== LOC100170736 ((S)-2-hydroxy-acid oxidase) in Glycine max ==

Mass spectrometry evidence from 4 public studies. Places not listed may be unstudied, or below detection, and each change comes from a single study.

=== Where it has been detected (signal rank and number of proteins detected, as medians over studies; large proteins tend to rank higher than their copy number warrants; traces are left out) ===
- radicle [rank 440 of 3100 (1 study)]
- root [rank 650 of 5500 (1 study)]
- seed [rank 1200 of 3500 (1 study)]
- alternative protein food [rank 1600 of 4300 (1 study)]